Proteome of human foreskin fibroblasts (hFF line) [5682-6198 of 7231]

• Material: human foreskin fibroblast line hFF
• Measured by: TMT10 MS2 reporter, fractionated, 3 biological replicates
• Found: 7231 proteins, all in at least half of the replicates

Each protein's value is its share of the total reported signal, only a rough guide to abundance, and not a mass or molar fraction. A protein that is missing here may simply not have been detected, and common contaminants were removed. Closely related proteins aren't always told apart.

• PTGR3; 17 ppm
• TMEM97; 17 ppm
• SREBF1; 17 ppm
• DCLK1; 17 ppm
• CEP83; 17 ppm
• PRPF18; 17 ppm
• DHX35; 17 ppm
• PUS7L; 17 ppm
• P4HTM; 17 ppm
• CHUK; 17 ppm
• ATG13; 17 ppm
• UBQLN2; 17 ppm
• BCKDHB; 17 ppm
• PLBD1; 17 ppm
• POLR3F; 17 ppm
• CYP1B1; 17 ppm
• PDXP; 17 ppm
• MEGF6; 17 ppm
• RASSF3; 17 ppm
• GRK6; 17 ppm
• PEX6; 17 ppm
• KIAA0513; 17 ppm
• ARL4C; 17 ppm
• SCLT1; 17 ppm
• PDE6D; 17 ppm
• ASF1A; 17 ppm
• ZFYVE9; 17 ppm
• MOCOS; 17 ppm
• CREB3L1; 17 ppm
• RIOX1; 17 ppm
• ZNF260; 17 ppm
• PHF8; 17 ppm
• CERK; 17 ppm
• PPP1R13B; 17 ppm
• CCNH; 17 ppm
• CHCHD6; 17 ppm
• TBC1D22B; 17 ppm
• CHN1; 17 ppm
• LPL; 17 ppm
• SASS6; 17 ppm
• TRDMT1; 17 ppm
• SMG7; 17 ppm
• TOPORS; 17 ppm
• BAP1; 17 ppm
• GINS2; 17 ppm
• GALT; 17 ppm
• MRPL34; 17 ppm
• STARD3; 17 ppm
• TTI2; 17 ppm
• NSD3; 17 ppm
• TRPV2; 17 ppm
• DSCC1; 17 ppm
• DAPK1; 17 ppm
• POLR1F; 17 ppm
• INPP5K; 17 ppm
• RBMXL1; 17 ppm
• BLOC1S3; 17 ppm
• GTF3C2; 17 ppm
• ID1; 17 ppm
• ANKRD52; 17 ppm
• STEEP1; 16 ppm
• GPR89B/GPR89A; 16 ppm
• ORC2; 16 ppm
• RCC1L; 16 ppm
• ZNF830; 16 ppm
• PPP2R5A; 16 ppm
• ZNF618; 16 ppm
• CAAP1; 16 ppm
• IMPACT; 16 ppm
• KIF18B; 16 ppm
• ATG2A; 16 ppm
• PRMT6; 16 ppm
• NARF; 16 ppm
• BEND5; 16 ppm
• RHBDD3; 16 ppm
• CKAP2L; 16 ppm
• STIL; 16 ppm
• BCL2L12; 16 ppm
• LXN; 16 ppm
• SEMG1/SEMG2; 16 ppm
• MSI2; 16 ppm
• NDC1; 16 ppm
• ACTR8; 16 ppm
• NAT14; 16 ppm
• RABGAP1L; 16 ppm
• ZNF428; 16 ppm
• BRWD1; 16 ppm
• RBM45; 16 ppm
• HIKESHI; 16 ppm
• ACSS3; 16 ppm
• COPRS; 16 ppm
• UNC119; 16 ppm
• NADK; 16 ppm
• HDHD2; 16 ppm
• VPS37A; 16 ppm
• LRCH1; 16 ppm
• ZNF770; 16 ppm
• COL17A1; 16 ppm
• MT-ND4; 16 ppm
• TDRP; 16 ppm
• ALG6; 16 ppm
• FIGNL1; 16 ppm
• SOS1; 16 ppm
• PIGQ; 16 ppm
• RRP36; 16 ppm
• ABL2; 16 ppm
• RBM15B; 16 ppm
• MOCS1; 16 ppm
• VAMP2; 16 ppm
• ZWINT; 16 ppm
• PCTP; 16 ppm
• SHCBP1; 16 ppm
• NCOA3; 16 ppm
• PCGF6; 16 ppm
• LYSMD2; 16 ppm
• ZIC2; 16 ppm
• SCLY; 16 ppm
• CTDSPL2; 16 ppm
• IMP3; 16 ppm
• GYPC; 16 ppm
• ERAL1; 16 ppm
• TCEA2; 16 ppm
• IFFO2; 16 ppm
• PIK3CA; 16 ppm
• AHDC1; 16 ppm
• FLYWCH2; 16 ppm
• RBM33; 16 ppm
• MTHFSD; 16 ppm
• TMED8; 16 ppm
• MVB12B; 16 ppm
• RAB39A; 16 ppm
• PALM3; 16 ppm
• TSPAN31; 15 ppm
• UBE2L6; 15 ppm
• RPAIN; 15 ppm
• TXN2; 15 ppm
• CFI; 15 ppm
• ZNF141/ZNF519/ZNF732; 15 ppm
• FAM171A2; 15 ppm
• METTL9; 15 ppm
• ACOX3; 15 ppm
• HPDL; 15 ppm
• SIGMAR1; 15 ppm
• SELENOO; 15 ppm
• PECR; 15 ppm
• NAA20; 15 ppm
• ADCY9; 15 ppm
• DDX49; 15 ppm
• PRKCE/PRKCH; 15 ppm
• THG1L; 15 ppm
• TLE3; 15 ppm
• EPHA7; 15 ppm
• POLR1G; 15 ppm
• AURKA; 15 ppm
• CEBPG; 15 ppm
• LDB1; 15 ppm
• TUT1; 15 ppm
• SLC30A5; 15 ppm
• MVK; 15 ppm
• DPY30; 15 ppm
• DCAKD; 15 ppm
• USP13; 15 ppm
• RBM42; 15 ppm
• CLCN3; 15 ppm
• EVL; 15 ppm
• TRIM44; 15 ppm
• PWWP2A; 15 ppm
• SHARPIN; 15 ppm
• ZCCHC7; 15 ppm
• CUEDC2; 15 ppm
• COQ5; 15 ppm
• LYRM7; 15 ppm
• UBXN2B; 15 ppm
• DGKZ; 15 ppm
• ERCC6; 15 ppm
• KIAA0930; 15 ppm
• CBFA2T2; 15 ppm
• GPR108; 15 ppm
• ZNG1E/ZNG1C/ZNG1F; 15 ppm
• ZNF3; 15 ppm
• OGFOD2; 15 ppm
• SIVA1; 15 ppm
• DPH7; 15 ppm
• PRR36; 15 ppm
• NOS1AP; 15 ppm
• ATE1; 15 ppm
• LTBR; 15 ppm
• CDK14; 15 ppm
• MED31; 15 ppm
• CTU1; 15 ppm
• MTFP1; 15 ppm
• TRMT61A; 15 ppm
• FERMT1; 15 ppm
• DTL; 15 ppm
• H3-3A; 15 ppm
• GCSH; 15 ppm
• CAPN15; 15 ppm
• KCTD18; 15 ppm
• RCOR1; 15 ppm
• GSPT2; 15 ppm
• MCRS1; 15 ppm
• UBP1; 15 ppm
• TRAF7; 15 ppm
• FBLL1; 15 ppm
• MEF2D; 15 ppm
• UQCR10; 15 ppm
• TSEN34; 15 ppm
• CCNA2; 15 ppm
• SLC16A2; 15 ppm
• RASSF7; 15 ppm
• SMYD3; 15 ppm
• KIF3C; 15 ppm
• JUN; 15 ppm
• BBX; 15 ppm
• PRDM15; 15 ppm
• GAB1; 15 ppm
• DYNC2I1; 15 ppm
• SPICE1; 15 ppm
• DEPDC5; 15 ppm
• DUS3L; 15 ppm
• SIRT6; 15 ppm
• MTF2; 15 ppm
• PARD3B; 15 ppm
• NOC4L; 15 ppm
• BNC2; 15 ppm
• SEMA4C; 15 ppm
• MTO1; 15 ppm
• WWC3; 15 ppm
• MTM1; 15 ppm
• SNCG; 15 ppm
• CNNM3; 15 ppm
• PPP1R9A; 14 ppm
• DDHD1; 14 ppm
• RNF41; 14 ppm
• NKAP; 14 ppm
• MLYCD; 14 ppm
• ACTG1; 14 ppm
• CHST3; 14 ppm
• DTX3; 14 ppm
• CUEDC1; 14 ppm
• TYW1B/TYW1; 14 ppm
• CENPC; 14 ppm
• KIAA0753; 14 ppm
• TNFRSF19; 14 ppm
• PPP1R12B; 14 ppm
• CYTH2; 14 ppm
• MT2A; 14 ppm
• EMC3; 14 ppm
• RFX1; 14 ppm
• NAV3; 14 ppm
• ZNF592; 14 ppm
• PLGRKT; 14 ppm
• MED25; 14 ppm
• PACS2; 14 ppm
• FBXW2; 14 ppm
• ZCCHC4; 14 ppm
• PDPK1/PDPK2P; 14 ppm
• WDR24; 14 ppm
• ENO3; 14 ppm
• METTL18; 14 ppm
• GALNT12; 14 ppm
• PTPRM; 14 ppm
• DVL1P1/DVL1; 14 ppm
• CCDC9B; 14 ppm
• CIC; 14 ppm
• FAM162A; 14 ppm
• DPH2; 14 ppm
• HS2ST1; 14 ppm
• TCF4; 14 ppm
• SSBP3; 14 ppm
• MRS2; 14 ppm
• KIFAP3; 14 ppm
• CYP27A1; 14 ppm
• CCDC61; 14 ppm
• BIRC5; 14 ppm
• AP1S1; 14 ppm
• PIGT; 14 ppm
• NDUFV3; 14 ppm
• METTL15; 14 ppm
• MTERF4; 14 ppm
• ARFGEF3; 14 ppm
• DNPH1; 14 ppm
• PSEN1; 14 ppm
• RAB2B; 14 ppm
• KCNMA1; 14 ppm
• MAP4K3; 14 ppm
• CIR1; 14 ppm
• APOBEC3C; 14 ppm
• GTF2H4; 14 ppm
• F8A1; 14 ppm
• ZCCHC9; 14 ppm
• PHKG2; 14 ppm
• BEND3; 14 ppm
• SEMA3A; 14 ppm
• NSL1; 14 ppm
• SZT2; 14 ppm
• VMA22; 14 ppm
• DGKH; 14 ppm
• ERCC4; 14 ppm
• PCBP3; 14 ppm
• MBOAT2; 14 ppm
• OLFM2; 14 ppm
• CDC42EP3; 14 ppm
• ATG9A; 14 ppm
• SLC29A1; 14 ppm
• KDM4A; 14 ppm
• SAC3D1; 14 ppm
• SLC43A1; 14 ppm
• DHDDS; 14 ppm
• AMMECR1; 14 ppm
• SIRT3; 14 ppm
• CISD1; 14 ppm
• LARP6; 14 ppm
• TMEM63B; 14 ppm
• VPS72; 14 ppm
• WDR7; 14 ppm
• ISCA1; 13 ppm
• B3GALT6; 13 ppm
• MCUB; 13 ppm
• NAA30; 13 ppm
• ITGBL1; 13 ppm
• SMYD4; 13 ppm
• ELMO1; 13 ppm
• GNAI1; 13 ppm
• CCDC32; 13 ppm
• PPP1R37; 13 ppm
• MAPK8; 13 ppm
• WNT2B; 13 ppm
• ERF; 13 ppm
• ADAT3; 13 ppm
• PHF20L1; 13 ppm
• BRI3BP; 13 ppm
• TAF12; 13 ppm
• HDAC4; 13 ppm
• SALL1; 13 ppm
• CETN3; 13 ppm
• TRMT11; 13 ppm
• ARAP3; 13 ppm
• MACIR; 13 ppm
• COX15; 13 ppm
• ZFX; 13 ppm
• USF1; 13 ppm
• BICRA; 13 ppm
• APBB1; 13 ppm
• HYI; 13 ppm
• LIN37; 13 ppm
• THBS3; 13 ppm
• SETMAR; 13 ppm
• REEP4; 13 ppm
• TMEM41B; 13 ppm
• TPRN; 13 ppm
• LENG1; 13 ppm
• DCAF11; 13 ppm
• MTMR12; 13 ppm
• MAD2L1BP; 13 ppm
• RPP25L; 13 ppm
• TTC33; 13 ppm
• GCA; 13 ppm
• TTPAL; 13 ppm
• SLC39A11; 13 ppm
• SBNO1; 13 ppm
• L3MBTL3; 13 ppm
• APBA1; 13 ppm
• H2BC13; 13 ppm
• MAU2; 13 ppm
• NACAD; 13 ppm
• ORC6; 13 ppm
• SECISBP2; 13 ppm
• TSR2; 13 ppm
• ARL5B/ARL5A; 13 ppm
• ARMH3; 13 ppm
• ANKRD54; 13 ppm
• REEP6; 13 ppm
• SUFU; 13 ppm
• MLST8; 13 ppm
• NEURL4; 13 ppm
• MT1M; 13 ppm
• UBE2F; 13 ppm
• TMEM201; 13 ppm
• MYH11; 13 ppm
• UNC13B; 13 ppm
• DHRS11; 13 ppm
• RAD54B; 13 ppm
• PITPNM1; 13 ppm
• CCDC97; 13 ppm
• INO80E; 13 ppm
• GLRX5; 13 ppm
• ARHGEF19; 13 ppm
• EYA3; 13 ppm
• SEPTIN3; 13 ppm
• CKS2; 13 ppm
• ITFG2; 12 ppm
• CMTM6; 12 ppm
• CEP76; 12 ppm
• PATZ1; 12 ppm
• DYNLT1; 12 ppm
• PRR12; 12 ppm
• CTDSP1/CTDSPL; 12 ppm
• SLC38A7; 12 ppm
• RFLNB; 12 ppm
• CENPB; 12 ppm
• CANT1; 12 ppm
• ABCD4; 12 ppm
• SSH1; 12 ppm
• WDFY2; 12 ppm
• GSE1; 12 ppm
• STK17B; 12 ppm
• ERCC3; 12 ppm
• PTPRS; 12 ppm
• VRTN; 12 ppm
• FAM76B; 12 ppm
• PLEKHG3; 12 ppm
• MID1IP1; 12 ppm
• POMT2; 12 ppm
• UQCC1; 12 ppm
• TIMM10B; 12 ppm
• SCML2; 12 ppm
• CEP78; 12 ppm
• SENP1; 12 ppm
• AP5S1; 12 ppm
• GID4; 12 ppm
• NDUFA11; 12 ppm
• PLXNA3; 12 ppm
• TNKS; 12 ppm
• SERF1A; 12 ppm
• DHRS3; 12 ppm
• MAPDA; 12 ppm
• NEK4; 12 ppm
• MAFG; 12 ppm
• LRRC1; 12 ppm
• SENP2; 12 ppm
• CEP57; 12 ppm
• FRMD8; 12 ppm
• COMTD1; 12 ppm
• EFEMP1; 12 ppm
• ELOF1; 12 ppm
• TAF1C; 12 ppm
• MRPL54; 12 ppm
• AGTRAP; 12 ppm
• STK32C; 12 ppm
• TLE4; 12 ppm
• VPS37C; 12 ppm
• IL17RD; 12 ppm
• ZDHHC13; 12 ppm
• ZNF12; 12 ppm
• SYNGR1; 12 ppm
• ERGIC2; 12 ppm
• JADE1; 12 ppm
• THEM6; 12 ppm
• C1orf122; 12 ppm
• SIDT2; 12 ppm
• NHEJ1; 12 ppm
• CENPU; 12 ppm
• YIF1B; 12 ppm
• MRPS11; 12 ppm
• ZNF649; 12 ppm
• SORCS2; 12 ppm
• CENPK; 12 ppm
• BET1; 12 ppm
• NFIA; 12 ppm
• ZC3H10; 12 ppm
• PDSS2; 12 ppm
• MGAT2; 12 ppm
• PRUNE1; 12 ppm
• NRM; 12 ppm
• HSD17B11; 12 ppm
• SLC30A7; 12 ppm
• DAGLB; 12 ppm
• CCDC77; 12 ppm
• CCDC85C; 12 ppm
• JMJD4; 12 ppm
• PRR11; 12 ppm
• DDR1; 12 ppm
• GORAB; 12 ppm
• FLVCR1; 12 ppm
• ECSIT; 12 ppm
• ZNF865; 12 ppm
• SSX2IP; 12 ppm
• CEP162; 12 ppm
• SLC7A8; 12 ppm
• DGKE; 12 ppm
• BCL7A; 12 ppm
• ITGA11; 12 ppm
• SNAPC3; 12 ppm
• GGNBP2; 11 ppm
• CDK5RAP1; 11 ppm
• CDS2; 11 ppm
• MND1; 11 ppm
• PI4K2B; 11 ppm
• UNG; 11 ppm
• THAP4; 11 ppm
• CYTH3; 11 ppm
• TRPC4AP; 11 ppm
• PLD2; 11 ppm
• PASK; 11 ppm
• TMEM59; 11 ppm
• SUV39H1; 11 ppm
• NOVA2; 11 ppm
• TIPIN; 11 ppm
• MKRN1; 11 ppm
• OXNAD1; 11 ppm
• SLC38A2; 11 ppm
• DROSHA; 11 ppm
• TRUB2; 11 ppm
• NEIL2; 11 ppm
• PHF10; 11 ppm
• RDH13; 11 ppm
• FMN2; 11 ppm
• SESN3; 11 ppm
• POP4; 11 ppm
• ZBED5; 11 ppm
• RNASEH2C; 11 ppm
• EEF1AKMT2; 11 ppm
• BID; 11 ppm
• KLHL42; 11 ppm
• STARD7; 11 ppm
• ING1; 11 ppm